# TG 20:4_22:6_22:6

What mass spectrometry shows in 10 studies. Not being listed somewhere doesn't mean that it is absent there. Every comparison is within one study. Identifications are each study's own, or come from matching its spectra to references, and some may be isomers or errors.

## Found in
- liver (Mus musculus) | 4 studies
- skeletal muscle (Danio rerio) | 1 study
- kidney (Mus musculus) | 1 study
- testis (Mus musculus) | 1 study
- retina (Mus musculus) | 1 study
- blood serum (Mus musculus) | 1 study
- adipose tissue (Mus musculus) | 1 study
- blood plasma (Mus musculus) | 1 study
- liver tumor (Mus musculus) | 1 study

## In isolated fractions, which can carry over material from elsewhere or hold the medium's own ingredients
- heart, mitochondria (Mus musculus) | 1 study

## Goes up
- liver of female fetuses of C57BL/6JRj mice at gestation day 17 | maternal LPS (12 h) vs vehicle | 2.5-fold (n=8)
- liver of pregnant mice at gestational day 17 | LPS (5 h) vs vehicle | 2.4-fold (n=7)
- liver of female fat-1 transgenic mice fed a high-fat diet | ethanol binge (5 g/kg, 9 h) vs saline, fat-1 mice on a high-fat diet | 3-fold (n=7)

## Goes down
- testis of 8-10 week old male C57BL/6J mice | Fads2 knockout vs wild type | 20-fold (n=3)